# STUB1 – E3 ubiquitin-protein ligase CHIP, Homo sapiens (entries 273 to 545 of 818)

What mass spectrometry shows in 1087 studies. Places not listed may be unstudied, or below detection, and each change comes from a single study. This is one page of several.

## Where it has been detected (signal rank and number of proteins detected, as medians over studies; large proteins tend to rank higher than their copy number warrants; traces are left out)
pancreatic neuroendocrine neoplasm  #2100 of 7000 (1 study)
A549 cells (Homo sapiens with Simian adenovirus Y25 with Severe acute respiratory syndrome coronavirus 2)  #2000 of 6400 (1 study)
telencephalic organoids  #2000 of 5900 (1 study)
SIG-M5 cells  #1900 of 5800 (1 study)
SK-OV-3 cells  #1800 of 4800 (3 studies, 1200 to 2500)
skin tumor  #2000 of 6500 (1 study)
RD cells (Homo sapiens with Enterovirus A71)  #1300 of 2600 (1 study)
ACHN cells  #1500 of 3400 (1 study)
NCI-H660 cells  #2500 of 9500 (1 study)
medulloblastoma  #2200 of 7700 (2 studies, 2100 to 2400)
iPSC-derived cardiomyocyte differentiation culture  #1700 of 4400 (1 study)
neural progenitor cells  #2100 of 6500 (4 studies, 1400 to 2900)
HFFF2 cells  #2100 of 6700 (1 study)
induced neurons  #2000 of 5900 (5 studies, 1400 to 2200)
UPMM3 cells  #1500 of 3200 (1 study)
astrocytes  #1800 of 4800 (2 studies, 1100 to 2400)
OCI-AML3 cells  #1700 of 4300 (3 studies, 1500 to 1800)
H9 embryonic stem cells  #1700 of 4600 (1 study)
N/TERT-1 keratinocytes  #2100 of 6900 (1 study)
blood outgrowth endothelial cells  #2400 of 8300 (1 study)
breast  #2000 of 5900 (3 studies, 1800 to 2000)
A549-ACE2 cells (Homo sapiens with Severe acute respiratory syndrome-related coronavirus)  #2000 of 5700 (1 study)
NCI-H1975 cells  #1900 of 5500 (2 studies, 1800 to 2000)
BEAS-2B cells  #1900 of 5100 (2 studies, 1600 to 2100)
limbal epithelial stem cells  #1700 of 4100 (1 study)
Caki-1 cells  #1500 of 3400 (1 study)
neural stem cells  #2400 of 8400 (2 studies, 2200 to 2600)
urothelial tumoroids  #1600 of 3800 (1 study)
skin fibroblasts  #1700 of 4400 (7 studies, 840 to 2300)
cerebral organoids  #2000 of 6100 (7 studies, 1600 to 3000)
A549 cells (Homo sapiens with Severe acute respiratory syndrome coronavirus 2)  #1700 of 4100 (4 studies, 1100 to 1800)
RCC4 cells  #2100 of 6300 (1 study)
HCT116 cells  #2000 of 5700 (29 studies, middle half 1700 to 2300)
LGG275 astrocytoma cells  #1900 of 5300 (1 study)
SW480 and SW620 cells  #1600 of 3700 (1 study)
jejunal enteroids  #2200 of 6700 (1 study)
BE(2)-C cells  #2000 of 5400 (2 studies, 1900 to 2000)
MDA-MB-468 cells  #2200 of 6700 (3 studies, 1800 to 2500)
SD-1 cells  #2000 of 5700 (1 study)
heart left ventricle  #2000 of 5500 (3 studies, 1300 to 2200)
A431/CCKBR cells  #1600 of 3500 (1 study)
OCI-AML2 cells  #1900 of 5200 (2 studies, 1900 to 2000)
U251 cells  #2000 of 5400 (3 studies, 1300 to 2300)
Hs 766T cells  #1200 of 2100 (1 study)
cortical organoids  #1900 of 4900 (3 studies, 1700 to 2700)
podocytes  #1400 of 2900 (1 study)
prostate cancer organoids  #2300 of 7100 (1 study)
ARPE-19 cells  #2200 of 6600 (2 studies, 1800 to 2600)
stem cell-derived islets  #1800 of 4700 (1 study)
HFFF-TERT fibroblasts (Homo sapiens with human cytomegalovirus)  #2000 of 5800 (1 study)
medulloblastoma tumor  #2400 of 8300 (1 study)
PSN1 cells  #2500 of 8900 (1 study)
RS4;11 cells  #2100 of 5800 (1 study)
lung  #2300 of 7300 (4 studies, 1500 to 3200)
HPAC cells  #2100 of 6100 (1 study)
keratinocytes  #1800 of 4200 (5 studies, 740 to 2300)
gastric cancer cell lines  #2300 of 7500 (1 study)
KBM-7 cells  #2400 of 7500 (1 study)
aortic endothelial cells  #2500 of 8600 (1 study)
kidney tubular epithelial cells  #2600 of 9200 (1 study)
EGI-1 cells  #2100 of 5800 (1 study)
U2OS cells  #2100 of 5900 (16 studies, middle half 1700 to 2700)
bone marrow plasma cells  #1900 of 4900 (2 studies, 1800 to 2100)
HUVEC  #2200 of 6500 (5 studies, 1400 to 3100)
pancreatic cancer cell lines  #1600 of 3500 (1 study)
KM12SM cells  #2200 of 6700 (1 study)
HK-2 cells  #1900 of 4600 (2 studies, 670 to 3100)
patient-derived tumoroids  #2200 of 6600 (1 study)
teratoma  #1600 of 3400 (1 study)
neuroepithelial stem cells  #1600 of 3200 (1 study)
dorsolateral prefrontal cortex  #1500 of 2800 (1 study)
HUVEC-CS cells  #2100 of 5900 (1 study)
induced hepatocytes  #2100 of 5900 (1 study)
left ventricle  #2000 of 5000 (5 studies, 1700 to 2200)
SKM-1 cells  #2100 of 6000 (1 study)
OE19 cells  #1600 of 3200 (1 study)
Caki-2 cells  #1600 of 3300 (1 study)
left atrium  #2000 of 5300 (1 study)
A549 cells (Homo sapiens with Influenza A virus)  #2300 of 7100 (4 studies, 1600 to 3200)
DAOY cells  #2100 of 5900 (2 studies, 2000 to 2300)
brain microvascular endothelial cells  #1900 of 4900 (5 studies, 1800 to 2400)
epidermis of skin equivalent  #1700 of 3700 (1 study)
hepatic stellate cells  #2200 of 6400 (1 study)
dental pulp stem cells  #1800 of 4400 (1 study)
SW48 cells  #1600 of 3400 (1 study)
MIA PaCa-2 cells  #2200 of 6100 (9 studies, middle half 1800 to 2600)
white matter  #1600 of 3100 (4 studies, 880 to 2100)
ChiPS4 cells  #1700 of 3900 (1 study)
Purkinje cells  #1600 of 3400 (1 study)
BT-549 cells  #2200 of 5900 (4 studies, 1600 to 2700)
cultured cancer cells  #2600 of 8300 (1 study)
HL-60 cells  #2100 of 5500 (4 studies, 990 to 2400)
451Lu cells  #1800 of 4000 (1 study)
THP-1 cells  #2200 of 5900 (13 studies, middle half 1400 to 2400)
iPSC-derived cardiomyocytes  #2300 of 6400 (4 studies, 2200 to 3000)
OMM2.5 cells  #1600 of 3400 (1 study)
cultured breast cell line  #2400 of 6900 (1 study)
glioblastoma primary cells  #1600 of 3200 (1 study)
myoblasts  #1600 of 3400 (1 study)
HepaRG cells  #1300 of 2200 (3 studies, 1200 to 1500)
brain endothelial cells  #2600 of 8500 (1 study)
RMG-1 cells  #1400 of 2500 (1 study)
cardiac endothelial cells  #2600 of 8400 (1 study)
endothelial colony forming cells  #2600 of 8300 (1 study)
SW620 cells  #2300 of 6700 (4 studies, 2100 to 3400)
soleus muscle  #2000 of 4700 (2 studies, 1100 to 2800)
Calu-3 cells (Homo sapiens with Severe acute respiratory syndrome coronavirus 2)  #2500 of 7400 (3 studies, 2300 to 2700)
ReN-derived astrocytes  #1400 of 2300 (1 study)
TT cells  #2600 of 8100 (1 study)
colorectal cancer organoids  #2300 of 6200 (3 studies, 1400 to 2400)
MOLM-13 cells  #2200 of 5800 (3 studies, 1400 to 2600)
type 2 skeletal muscle fibers  #1300 of 1900 (1 study)
OCI-AML5 cells  #2200 of 5900 (1 study)
iPSC-derived midbrain dopaminergic neurons  #2400 of 6800 (2 studies, 1700 to 3000)
iPSC-derived cardiac cells  #2400 of 6800 (1 study)
AGS cells  #2100 of 5300 (3 studies, 2100 to 2600)
tear fluid  #1700 of 3200 (2 studies, 1600 to 1700)
pancreatic β-like cell spheroids  #1400 of 2400 (1 study)
EBC-1 cells  #2100 of 5000 (2 studies, 1500 to 2600)
A2780 cells  #2500 of 7300 (3 studies, 1900 to 3200)
dermal lymphatic endothelial cells  #2000 of 4600 (1 study)
myocardium  #2300 of 6000 (1 study)
adipocytes  #1800 of 3700 (2 studies, 1500 to 2100)
myoblasts (Homo sapiens with Zika virus)  #1700 of 3300 (1 study)
pancreas  #2300 of 6300 (2 studies, 1800 to 2900)
bronchial epithelial cells  #2000 of 4600 (2 studies, 1500 to 2500)
olfactory bulb  #1500 of 2700 (1 study)
MDA-MB-231 cells  #2000 of 4700 (34 studies, middle half 1500 to 2400)
U937 cells  #2200 of 5800 (5 studies, 1200 to 2700)
pheochromocytoma cells  #1800 of 3600 (1 study)
cardiac fibroblasts  #1900 of 3900 (1 study)
NCI-H23 cells  #2200 of 5400 (2 studies, 1300 to 3000)
PC-3 and PC-3M cells  #1500 of 2600 (1 study)
NBL-S cells  #1900 of 3900 (1 study)
visceral adipose tissue  #1400 of 2400 (2 studies, 1400 to 1500)
PLB-985 cells  #2300 of 5900 (1 study)
leukemic stem/progenitor cells  #2600 of 7800 (1 study)
NCI-H1650 cells  #1700 of 3300 (1 study)
articular chondrocytes  #2500 of 7200 (1 study)
TEX cells  #2500 of 6800 (1 study)
U1 cells (Homo sapiens with Human immunodeficiency virus 1)  #2400 of 6400 (1 study)
liver endothelial cells  #2700 of 8400 (1 study)
cartilage chondrocytes  #1700 of 3100 (1 study)
Huh7 cells (Homo sapiens with Severe acute respiratory syndrome coronavirus 2)  #2600 of 7600 (1 study)
colon goblet cells  #2500 of 6800 (1 study)
trophoblast stem cells  #2200 of 5200 (2 studies, 1700 to 2600)
MOLT-4 cells  #2200 of 5600 (2 studies, 1600 to 2900)
premotor cortex  #1800 of 3700 (1 study)
cortical neurons  #1400 of 2200 (1 study)
KGN cells  #1900 of 4100 (3 studies, 1700 to 2500)
lung tumor  #2300 of 5700 (4 studies, 1400 to 3100)
SQ20B cells  #1700 of 3200 (1 study)
temporal lobe  #1900 of 3800 (1 study)
neuroblastoma cells  #1900 of 3800 (1 study)
skin mast cells  #1600 of 2900 (1 study)
left ventricle myocardium  #1600 of 2800 (1 study)
Huh7 cells (Homo sapiens with SARS coronavirus)  #2400 of 6500 (1 study)
pelvis  #2200 of 5400 (1 study)
DU145 cells  #2400 of 6200 (2 studies, 2200 to 2500)
ME-1 cells  #2300 of 5800 (1 study)
Huh7 cells  #2600 of 7400 (9 studies, middle half 2100 to 2800)
cardiac microtissue  #1800 of 3300 (1 study)
high-grade glioma  #1800 of 3500 (2 studies, 1300 to 2300)
medulla oblongata  #1600 of 2900 (1 study)
WM-266-4 cells  #1500 of 2500 (1 study)
astrocytes (Homo sapiens with Human immunodeficiency virus 1 with Severe acute respiratory syndrome coronavirus 2)  #2300 of 5600 (1 study)
pleura  #2300 of 5500 (1 study)
SU.86.86 cells  #2700 of 7900 (1 study)
primary hepatocytes  #2300 of 5400 (2 studies, 2200 to 2300)
synovial fibroblasts  #2000 of 4100 (2 studies, 1200 to 2800)
hepatic progenitor cells  #1800 of 3400 (1 study)
pancreatic duct-like organoids  #2200 of 5200 (2 studies, 2100 to 2300)
Calu-3 cells  #2700 of 7400 (2 studies, 2500 to 2900)
bone marrow mesenchymal stromal cells  #2200 of 4800 (2 studies, 2100 to 2200)
iPSC-derived macrophages  #2100 of 4500 (4 studies, 1900 to 2300)
EA.hy926 cells  #2800 of 7900 (2 studies, 2700 to 2800)
glioma stem cells  #2900 of 8500 (2 studies, 2200 to 3600)
CD4+ T cells  #2700 of 7700 (2 studies, 2700 to 2800)
astrocytes (Homo sapiens with Severe acute respiratory syndrome coronavirus 2)  #2300 of 5600 (1 study)
UMRC-2 cells  #1500 of 2400 (1 study)
endothelial cells  #2100 of 4300 (1 study)
Hep3B2.1-7 cells  #2500 of 6600 (1 study)
adipose-derived stem cells  #1700 of 3100 (1 study)
KG-1a cells  #2400 of 6000 (1 study)
bone marrow stromal stem cells  #1900 of 3700 (1 study)
enteroids  #2500 of 6300 (1 study)
skeletal muscle myotubes  #1800 of 3400 (2 studies, 1500 to 2200)
UPMM2 cells  #1700 of 3000 (1 study)
SKOV3-IP1 cells  #2500 of 6300 (1 study)
brown adipocytes  #1800 of 3100 (1 study)
HMy2.C1R cells  #2800 of 7700 (1 study)
THP-1 macrophages (Homo sapiens with Vaccinia virus)  #2700 of 7200 (1 study)
granulosa cells  #2000 of 4000 (4 studies, 1800 to 2100)
NCI-H2030 cells  #2400 of 5600 (2 studies, 1600 to 3200)
ML-2 cells  #2400 of 5800 (1 study)
bone marrow mesenchymal progenitor cells  #1900 of 3500 (1 study)
oral squamous cell carcinoma  #2200 of 4600 (1 study)
HFFF2 cells (Homo sapiens with Human betaherpesvirus 5)  #2700 of 6800 (1 study)
PL-21 cells  #2400 of 5700 (1 study)
OE33 cells  #2200 of 4600 (2 studies, 2100 to 2300)
cerebellum  #2000 of 3700 (4 studies, 1400 to 2300)
lentoid bodies  #3000 of 8700 (1 study)
embryonic stem cells  #2700 of 7200 (5 studies, 1900 to 3200)
Huh7 cells (Homo sapiens with MERS coronavirus)  #2700 of 6900 (1 study)
KG-1 cells  #2500 of 6000 (1 study)
HLE-B3 cells  #2200 of 4600 (1 study)
monocyte-derived macrophages  #2500 of 5800 (5 studies, 2000 to 3600)
BxPC-3 cells  #1900 of 3400 (2 studies)
HepG2 cells  #2600 of 6200 (19 studies, middle half 2200 to 3000)
HFF-1 cells (Homo sapiens with Human betaherpesvirus 5)  #2300 of 5100 (1 study)
iPSC-derived midbrain progenitor cells  #2700 of 6700 (1 study)
Merkel cell carcinoma xenograft tumor (Homo sapiens with Mus musculus)  #3400 of 11000 (1 study)
heart  #2200 of 4300 (2 studies, 2000 to 2300)
HSMM-C3 cells  #2100 of 4100 (1 study)
BLM cells  #2900 of 7700 (1 study)
AC16 cells (Homo sapiens with Severe acute respiratory syndrome coronavirus 2)  #2200 of 4400 (1 study)
liver sinusoidal endothelial cells  #2700 of 6800 (1 study)
HPDE cells  #1700 of 2500 (1 study)
intestinal organoid monolayers (Homo sapiens with microbial community)  #2700 of 6300 (1 study)
NCI-H1568 cells  #2800 of 7200 (1 study)
QH cells  #2000 of 3500 (1 study)
choroid plexus organoids  #2700 of 6300 (1 study)
C-28/I2 cells  #2100 of 3800 (1 study)
T cells  #2200 of 4100 (4 studies, 1600 to 3000)
RPTEC/TERT1 cells  #2000 of 3300 (2 studies, 1800 to 2200)
TIG-3 cells  #2800 of 6700 (1 study)
bile duct  #2300 of 4600 (1 study)
IGROV1 cells  #2400 of 5200 (1 study)
JHOC-5 cells  #2800 of 6900 (2 studies, 2400 to 3200)
craniopharyngioma  #2500 of 5300 (1 study)
SET-2 cells  #2600 of 5900 (1 study)
thyroid gland  #2200 of 4100 (2 studies, 2100 to 2300)
exocrine pancreas  #2600 of 5800 (2 studies, 2400 to 2800)
colorectal adenoma  #2500 of 5200 (2 studies, 2300 to 2600)
platelets  #2000 of 3500 (3 studies, 1800 to 2400)
hippocampal graft (Homo sapiens with Mus musculus)  #3000 of 7600 (1 study)
esophageal epithelium  #1700 of 2500 (1 study)
skin  #2200 of 4200 (6 studies, 1700 to 3000)
A549 cells (Homo sapiens with Human adenovirus C serotype 5)  #2600 of 5600 (1 study)
pancreatic islets  #2400 of 4700 (3 studies, 1900 to 2700)
SK-N-BE(2) cells  #2800 of 6600 (2 studies, 2700 to 2900)
colon  #2400 of 4800 (3 studies, 1600 to 2700)
mobilized peripheral blood CD34+ cells  #3200 of 8300 (1 study)
meibomian gland carcinoma cells  #2200 of 3800 (1 study)
Caco-2 cells (Homo sapiens with Severe acute respiratory syndrome coronavirus 2)  #2500 of 5100 (4 studies, 1900 to 3300)
HaCaT cells (Homo sapiens with Human alphaherpesvirus 1)  #2700 of 5800 (1 study)
THP-1 macrophages  #2500 of 5200 (6 studies, 1600 to 3300)
NCI-H929 cells  #3300 of 8500 (1 study)
midbrain organoids  #2800 of 6300 (1 study)
RD cells  #3100 of 7700 (2 studies, 2900 to 3300)
AC16 cells  #2800 of 6500 (2 studies, 2500 to 3200)
transplanted colon organoids  #2400 of 4700 (1 study)
bronchoalveolar lavage fluid  #2400 of 4600 (1 study)
liver metastasis  #3000 of 7000 (1 study)
monocyte-derived mature dendritic cells (Homo sapiens with Human alphaherpesvirus 1)  #2200 of 3900 (1 study)
small airway  #1800 of 2600 (1 study)
HEL92.1.7 cells  #2700 of 5800 (1 study)
ES-2 cells  #2500 of 4800 (1 study)
acute myeloid leukemia cells  #2300 of 4300 (1 study)
muscle-tendon tissue  #2000 of 3000 (1 study)
HEL cells  #2700 of 5500 (1 study)
liver spheroids  #2800 of 5900 (1 study)
nasal mucosa  #2300 of 4000 (1 study)
parietal cortex  #2200 of 3700 (1 study)
HCCLM3 cells  #2800 of 5800 (1 study)
hepatocyte-like cells  #2100 of 3300 (1 study)
JSQ-3 cells  #2100 of 3300 (1 study)
H226 cells  #2000 of 3100 (1 study)
NCI-H838 cells  #2000 of 3100 (1 study)
BeWo b30 cells  #2100 of 3300 (1 study)
fibroblasts (Homo sapiens with Human betaherpesvirus 5)  #3000 of 6900 (1 study)
sperm  #2600 of 5000 (4 studies, 1800 to 2800)
KM12L4a cells  #2700 of 5600 (1 study)